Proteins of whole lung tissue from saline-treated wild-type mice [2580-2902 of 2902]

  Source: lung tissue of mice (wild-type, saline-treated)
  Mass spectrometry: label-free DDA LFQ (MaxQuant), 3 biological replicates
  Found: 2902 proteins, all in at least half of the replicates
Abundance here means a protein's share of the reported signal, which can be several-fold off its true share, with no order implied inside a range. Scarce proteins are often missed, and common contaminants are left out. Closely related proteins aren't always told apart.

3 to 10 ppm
  Alanine--tRNA ligase, cytoplasmic (Aars1)
  ATP-binding cassette sub-family E member 1 (Abce1)
  ATP binding cassette subfamily G member 2 (Junior blood group) (Abcg2)
  Acyl-CoA dehydrogenase family member 11 (Acad11)
  Lysosomal acid phosphatase (Acp2)
  A disintegrin and metallopeptidase domain 6 (Adam6a)
  Adhesion G protein-coupled receptor L2 (Adgrl2)
  ADP-ribosylhydrolase ARH1 (Adprh)
  Adenylosuccinate synthetase isozyme 1 (Adss1)
  Adenylosuccinate synthetase isozyme 2 (Adss2)
  Adipocyte enhancer-binding protein 1 (Aebp1)
  1-acyl-sn-glycerol-3-phosphate acyltransferase beta (Agpat2)
  Ferroptosis suppressor protein 1 (Aifm2)
  Aminoacyl tRNA synthase complex-interacting multifunctional protein 2 (Aimp2)
  Polyunsaturated fatty acid 5-lipoxygenase (Alox5)
  Rabankyrin-5 (Ankfy1)
  Ankyrin repeat domain-containing protein 13A (Ankrd13a)
  AP-3 complex subunit sigma-1 (Ap3s1)
  ADP-ribosylation factor 2 (Arf2)
  ADP-ribosylation factor GTPase-activating protein 3 (Arfgap3)
  Actin-related protein 2/3 complex subunit 1A (Arpc1a)
  Ubiquitin-like modifier-activating enzyme ATG7 (Atg7)
  V-type proton ATPase subunit S1 (Atp6ap1)
  Tyrosine-protein kinase receptor UFO (Axl)
  BMP-2-inducible protein kinase (Bmp2k)
  Complement C1q subcomponent subunit B (C1qb)
  Multifunctional protein CAD (Cad)
  Coiled-coil domain-containing protein 127 (Ccdc127)
  Coiled-coil domain-containing protein 141 (Ccdc141)
  Cdc42 effector protein 4 (Cdc42ep4)
  Parafibromin (Cdc73)
  CUGBP Elav-like family member 2 (Celf2)
  Centromere protein F (Cenpf)
  Cilia- and flagella-associated protein 43 (Cfap43)
  Charged multivesicular body protein 3 (Chmp3)
  CLIP-associating protein 2 (Clasp2)
  H(+)/Cl(-) exchange transporter 7 (Clcn7)
  Lipid scramblase CLPTM1L (Clptm1l)
  CCHC-type zinc finger nucleic acid binding protein (Cnbp)
  CCR4-NOT transcription complex subunit 9 (Cnot9)
  Collagen, type IV, alpha 6 (Col4a6)
  COMM domain-containing protein 2 (Commd2)
  COMM domain-containing protein 9 (Commd9)
  Catechol O-methyltransferase domain-containing protein 1 (Comtd1)
  Ubiquinone biosynthesis protein COQ9, mitochondrial (Coq9)
  Cytochrome c oxidase subunit 7A2-like, mitochondrial (Cox7a2l)
  Carnitine O-acetyltransferase (Crat)
  Crk-like protein (Crkl)
  Crystallin beta-gamma domain containing 1 (Crybg1)
  Tyrosine-protein kinase CSK (Csk)
  C-terminal-binding protein 2 (Ctbp2)
  Beta-catenin-like protein 1 (Ctnnbl1)
  Cathepsin S (Ctss)
  Cullin-4A (Cul4a)
  24-hydroxycholesterol 7-alpha-hydroxylase (Cyp39a1)
  Cytochrome P450 CYP4F16 (Cyp4f16)
  Diacylglycerol lipase-beta (Daglb)
  DDRGK domain-containing protein 1 (Ddrgk1)
  ATP-dependent RNA helicase DDX39A (Ddx39a)
  ATP-dependent RNA helicase DDX50 (Ddx50)
  DnaJ homolog subfamily C member 2 (Dnajc2)
  Dedicator of cytokinesis protein 1 (Dock1)
  Dr1-associated corepressor (Drap1)
  Developmentally-regulated GTP-binding protein 2 (Drg2)
  Enoyl-CoA hydratase domain-containing protein 2, mitochondrial (Echdc2)
  Proteasome adapter and scaffold protein ECM29 (Ecpas)
  Early endosome antigen 1 (Eea1)
  Selenocysteine-specific elongation factor (Eefsec)
  Eukaryotic translation initiation factor 2A (Eif2a)
  Eukaryotic translation initiation factor 5 (Eif5)
  Elongator complex protein 1 (Elp1)
  ER membrane protein complex subunit 10 (Emc10)
  Band 4.1-like protein 3 (Epb41l3)
  Epidermal growth factor receptor kinase substrate 8-like protein 1 (Eps8l1)
  Acyl-CoA 6-desaturase (Fads2)
  Fatty acid desaturase 3 (Fads3)
  Protein Noxp20 (Fam114a1)
  Low affinity immunoglobulin gamma Fc region receptor II (Fcgr2)
  F-BAR domain only protein 2 (Fcho2)
  Farnesyl pyrophosphate synthase (Fdps)
  Flap endonuclease 1 (Fen1)
  Protein FRG1 (Frg1)
  Fascin (Fscn1)
  MLV-related proviral Env polyprotein (Fv4)
  UAP56-interacting factor (Fyttd1)
  Transcriptional repressor p66 alpha (Gatad2a)
  Lysosomal acid glucosylceramidase (Gba1)
  Golgi-specific brefeldin A-resistance guanine nucleotide exchange factor 1 (Gbf1)
  Guanylate-binding protein 5 (Gbp5)
  2-amino-3-ketobutyrate coenzyme A ligase, mitochondrial (Gcat)
  Glutamate--cysteine ligase catalytic subunit (Gclc)
  Guanine deaminase (Gda)
  Guided entry of tail-anchored proteins factor 1 (Get1)
  Golgi to ER traffic protein 4 homolog (Get4)
  Vitamin K-dependent gamma-carboxylase (Ggcx)
  Growth hormone-inducible transmembrane protein (Ghitm)
  Beta-galactosidase (Glb1)
  Mannose-1-phosphate guanylyltransferase catalytic subunit beta (Gmppb)
  Guanine nucleotide-binding protein subunit beta-4 (Gnb4)
  Golgi membrane protein 1 (Golm1)
  Maleylacetoacetate isomerase (Gstz1)
  Class II histocompatibility antigen, M alpha chain (H2-DMa)
  H-2 class I histocompatibility antigen, Q7 alpha chain (H2-Q7/H2-Q9)
  Host cell factor 1 (Hcfc1)
  Histone deacetylase 2 (Hdac2)
  Hydroxymethylglutaryl-CoA lyase, mitochondrial (Hmgcl)
  Homer protein homolog 3 (Homer3)
  Heat shock protein 105 kDa (Hsph1)
  Isopentenyl-diphosphate Delta-isomerase 1 (Idi1)
  Gamma-interferon-inducible lysosomal thiol reductase (Ifi30)
  Inositol-3-phosphate synthase 1 (Isyna1)
  Integrin alpha-IIb (Itga2b)
  Inter alpha-trypsin inhibitor, heavy chain 4 (Itih4)
  Kinesin-like protein KIF2A (Kif2a)
  Low density lipoprotein receptor adapter protein 1 (Ldlrap1)
  Leucine-rich repeat-containing protein 1 (Lrrc1)
  Leucine-rich repeat neuronal protein 4 (Lrrn4)
  Acyl-protein thioesterase 2 (Lypla2)
  Dual specificity mitogen-activated protein kinase kinase 2 (Map2k2)
  MARVEL domain-containing protein 1 (Marveld1)
  Methionine adenosyltransferase 2 subunit beta (Mat2b)
  Matrilin-4 (Matn4)
  Ubiquitin carboxyl-terminal hydrolase MINDY-1 (Mindy1)
  Myeloid leukemia factor 2 (Mlf2)
  Protein MON2 homolog (Mon2)
  Macrophage-expressed gene 1 protein (Mpeg1)
  Metastasis-associated protein MTA1 (Mta1)
  Unconventional myosin-Va (Myo5a)
  Unconventional myosin-IXb (Myo9b)
  Myozenin-2 (Myoz2)
  Nuclear cap-binding protein subunit 1 (Ncbp1)
  Nuclear receptor coactivator 5 (Ncoa5)
  Adaptin ear-binding coat-associated protein 2 (Necap2)
  E3 ubiquitin-protein ligase NEDD4-like (Nedd4l)
  Serine/threonine-protein kinase Nek7 (Nek7/Nek6)
  Nuclear factor NF-kappa-B p105 subunit (Nfkb1)
  Nischarin (Nisch)
  28S rRNA (cytosine-C(5))-methyltransferase (Nop2)
  COUP transcription factor 2 (Nr2f2/Nr2f1)
  5'-nucleotidase domain containing 2 (Nt5dc2)
  Nucleoporin NUP35 (Nup35)
  Nuclear pore glycoprotein p62 (Nup62)
  Nuclear pore complex protein Nup98-Nup96 (Nup98)
  2'-5'-oligoadenylate synthase 1A (Oas1a)
  Ig kappa chain V-V region HP 93G7 (P01645)
  Prolyl 3-hydroxylase 1 (P3h1)
  Phosphoenolpyruvate carboxykinase [GTP], mitochondrial (Pck2)
  Procollagen C-endopeptidase enhancer 1 (Pcolce)
  28 kDa heat- and acid-stable phosphoprotein (Pdap1)
  Platelet-derived growth factor receptor alpha (Pdgfra)
  Peroxisomal membrane protein PEX14 (Pex14)
  Phosphopentomutase (Pgm2)
  D-3-phosphoglycerate dehydrogenase (Phgdh)
  Phosphatidylinositol 4-phosphate 5-kinase type-1 alpha (Pip5k1a/Pip5k1c)
  Presequence protease, mitochondrial (Pitrm1)
  Polycystin-2 (Pkd2)
  Pyridoxal phosphate homeostasis protein (Plpbp)
  Phosphomannomutase 2 (Pmm2)
  Bifunctional polynucleotide phosphatase/kinase (Pnkp)
  Patatin-like phospholipase domain-containing protein 6 (Pnpla6)
  DNA-directed RNA polymerases I, II, and III subunit RPABC3 (Polr2h)
  Protein kinase C zeta type (Prkcz)
  Major prion protein (Prnp)
  Pre-mRNA-processing factor 6 (Prpf6)
  Proteasome activator complex subunit 3 (Psme3)
  Paraspeckle component 1 (Pspc1)
  Tyrosine-protein phosphatase non-receptor type 23 (Ptpn23)
  Tyrosine-protein phosphatase non-receptor type 9 (Ptpn9)
  Receptor-type tyrosine-protein phosphatase gamma (Ptprg)
  Apoptosis-associated speck-like protein containing a CARD (Pycard)
  Ras-related protein Rab-22A (Rab22a)
  Ras-related protein Rab-34 (Rab34)
  Ras-related protein Rab-6B (Rab6b)
  Rab GTPase-activating protein 1 (Rabgap1)
  Rap1 GTPase-GDP dissociation stimulator 1 (Rap1gds1)
  Ras GTPase-activating protein 3 (Rasa3)
  Retinol dehydrogenase 10 (Rdh10)
  Retinol dehydrogenase 12 (Rdh12)
  RAB11-binding protein RELCH (Relch)
  Reticulophagy regulator 3 (Retreg3)
  Oligoribonuclease, mitochondrial (Rexo2)
  Raftlin (Rftn1)
  RAB7A-interacting MON1-CCZ1 complex subunit 1 (Rimoc1)
  Ras and Rab interactor 3 (Rin3)
  Large ribosomal subunit protein eL29 (Rpl29)
  Ribosomal protein S6 kinase alpha-4 (Rps6ka4)
  RNA 3'-terminal phosphate cyclase (RtcA)
  SUMO-activating enzyme subunit 1 (Sae1)
  Signal peptidase complex catalytic subunit SEC11C (Sec11c)
  SEC24 homolog D, COPII coat complex component (Sec24d)
  Septin-6 (Septin6)
  Serpin B5 (Serpinb5)
  Glia-derived nexin (Serpine2)
  Alpha-2-antiplasmin (Serpinf2)
  Splicing factor 3A subunit 3 (Sf3a3)
  Endophilin-B2 (Sh3glb2)
  Sickle tail protein (Skt)
  Monocarboxylate transporter 11 (Slc16a11)
  Neutral amino acid transporter A (Slc1a4)
  Peroxisomal membrane protein PMP34 (Slc25a17)
  Mitochondrial coenzyme A transporter SLC25A42 (Slc25a42)
  Long-chain fatty acid transport protein 1 (Slc27a1)
  Solute carrier family 2, facilitated glucose transporter member 1 (Slc2a1)
  Proton-coupled zinc antiporter SLC30A1 (Slc30a1)
  Anion exchange protein 2 (Slc4a2)
  Schlafen family member 5 (Slfn5)
  Stromal membrane-associated protein 1 (Smap1)
  SWI/SNF-related matrix-associated actin-dependent regulator of chromatin subfamily D member 2 (Smarcd2/Smarcd3)
  Sphingomyelin phosphodiesterase 4 (Smpd4)
  Smoothelin (Smtn)
  Maspardin (Spg21)
  Metalloreductase STEAP4 (Steap4)
  Stimulator of interferon genes protein (Sting1)
  Stathmin (Stmn1)
  Transcription elongation factor SPT5 (Supt5h)
  Surfeit locus protein 6 (Surf6)
  Tyrosine-protein kinase SYK (Syk)
  Tapasin-related protein (Tapbpl)
  Transmembrane anterior posterior transformation protein 1 (Tapt1)
  TBC1 domain family member 9B (Tbc1d9b)
  T-cell-specific guanine nucleotide triphosphate-binding protein 1 (Tgtp1/Tgtp2)
  Transmembrane 9 superfamily member 1 (Tm9sf1)
  Putative divalent cation/proton antiporter TMEM165 (Tmem165)
  Mitochondrial import receptor subunit TOM34 (Tomm34)
  Torsin-3A (Tor3a)
  Tripeptidyl-peptidase 2 (Tpp2)
  CCA tRNA nucleotidyltransferase 1, mitochondrial (Trnt1)
  Transient receptor potential cation channel subfamily V member 2 (Trpv2)
  Translin (Tsn)
  Ubiquitin-associated protein 2-like (Ubap2l)
  Ubiquitin-conjugating enzyme E2 variant 2 (Ube2v2)
  Ubiquitin conjugation factor E4 A (Ube4a)
  Ubiquitin-fold modifier 1 (Ufm1)
  UDP-glucose 6-dehydrogenase (Ugdh)
  UDP-glucuronosyltransferase 1A7 (Ugt1a7)
  Protein unc-13 homolog D (Unc13d)
  Uroplakin-1b (Upk1b)
  Versican core protein (Vcan)
  Vesicle transport through interaction with t-SNAREs homolog 1A (Vti1a)
  Xaa-Pro aminopeptidase 1 (Xpnpep1)
  Zinc finger CCCH-type antiviral protein 1 (Zc3hav1)
  Zinc finger protein-like 1 (Zfpl1)
  NFX1-type zinc finger-containing protein 1 (Znfx1)

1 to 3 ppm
  ADP-ribosylhydrolase ARH3 (Adprs)
  Arf-GAP with GTPase, ANK repeat and PH domain-containing protein 3 (Agap3)
  Aldo-keto reductase family 1 member B7 (Akr1b7)
  Pancreatic alpha-amylase 2a5 (Amy2a5)
  Annexin A8 (Anxa8)
  Adenine phosphoribosyltransferase (Aprt)
  Splicing regulator ARVCF (Arvcf)
  V-type proton ATPase subunit C 2 (Atp6v1c2)
  D-beta-hydroxybutyrate dehydrogenase, mitochondrial (Bdh1)
  BRI3-binding protein (Bri3bp)
  Cell division cycle and apoptosis regulator protein 1 (Ccar1)
  CD180 antigen (Cd180)
  Complement factor B (Cfb)
  Conserved oligomeric Golgi complex subunit 5 (Cog5)
  COMM domain-containing protein 3 (Commd3)
  Cartilage-associated protein (Crtap)
  Chondroitin sulfate N-acetylgalactosaminyltransferase 2 (Csgalnact2)
  Disabled homolog 2 (Dab2)
  ATP-dependent RNA helicase DHX29 (Dhx29)
  ATP-dependent RNA helicase DHX30 (Dhx30)
  DNA (cytosine-5)-methyltransferase 1 (Dnmt1)
  Ephrin-B2 (Efnb2)
  Protein FAM3C (Fam3c)
  F-box/LRR-repeat protein 20 (Fbxl20)
  GH3 domain-containing protein (Ghdc)
  Glypican-1 (Gpc1)
  HEAT repeat-containing protein 5A (Heatr5a)
  Histidine-rich glycoprotein (Hrg)
  Lipid droplet-associated hydrolase (Ldah)
  Lysosomal acid lipase/cholesteryl ester hydrolase (Lipa)
  Volume-regulated anion channel subunit LRRC8D (Lrrc8d)
  U6 snRNA-associated Sm-like protein LSm2 (Lsm2)
  Mitogen-activated protein kinase 10 (Mapk10/Mapk9)
  Large ribosomal subunit protein uL14m (Mrpl14)
  NADH-ubiquinone oxidoreductase chain 2 (mt-Nd2)
  Exosome RNA helicase MTR4 (Mtrex)
  N-acetyl-D-glucosamine kinase (Nagk)
  Nipped-B-like protein (Nipbl)
  Peroxisomal coenzyme A diphosphatase NUDT7 (Nudt7)
  UDP-N-acetylglucosamine--peptide N-acetylglucosaminyltransferase 110 kDa subunit (Ogt)
  Alpha-1-acid glycoprotein 1 (Orm1/Orm2)
  Oxysterol-binding protein-related protein 10 (Osbpl10/Osbpl11)
  Sister chromatid cohesion protein PDS5 homolog A (Pds5a)
  Peroxisomal biogenesis factor 3 (Pex3)
  GPI inositol-deacylase (Pgap1)
  Phosphatidylinositol 4-phosphate 3-kinase C2 domain-containing subunit alpha (Pik3c2a)
  Phosphoinositide 3-kinase regulatory subunit 4 (Pik3r4)
  Plakophilin-3 (Pkp3)
  Serine/threonine-protein phosphatase 2A 56 kDa regulatory subunit gamma isoform (Ppp2r5c)
  Protein PRRC2C (Prrc2c)
  Tyrosine-protein phosphatase non-receptor type 12 (Ptpn12)
  Ester hydrolase C11orf54 homolog (Q91V76)
  Sulfhydryl oxidase 2 (Qsox2)
  Probable arginine--tRNA ligase, mitochondrial (Rars2)
  N-acylglucosamine 2-epimerase (Renbp)
  Small ribosomal subunit protein uS19 (Rps15)
  Sec1 family domain-containing protein 2 (Scfd2)
  Retinoid-inducible serine carboxypeptidase (Scpep1)
  SCY1-like protein 2 (Scyl2)
  Protein transport protein Sec16A (Sec16a)
  Protein transport protein Sec24A (Sec24a)
  Selenide, water dikinase 1 (Sephs1)
  Serpin B13 (Serpinb13)
  Splicing factor 1 (Sf1)
  SH3 domain-binding glutamic acid-rich-like protein 2 (Sh3bgrl2)
  Solute carrier family 23 member 2 (Slc23a2)
  Mitochondrial glutathione transporter SLC25A40 (Slc25a40)
  Acetyl-coenzyme A transporter 1 (Slc33a1)
  Structural maintenance of chromosomes flexible hinge domain-containing protein 1 (Smchd1)
  Cyclic GMP-AMP phosphodiesterase SMPDL3A (Smpdl3a)
  Double-stranded RNA-binding protein Staufen homolog 1 (Stau1)
  Testis-expressed protein 10 (Tex10)
  Tenascin (Tnc)
  Tubulin beta-1 chain (Tubb1)
  Ubiquitin-conjugating enzyme E2 J1 (Ube2j1)
  Exportin-5 (Xpo5)

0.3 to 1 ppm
  Prostatic acid phosphatase (Acp3)
  FRY like transcription coactivator (Fryl)
  Large ribosomal subunit protein uL10m (Mrpl10)
  Testis-specific gene 10 protein (Tsga10)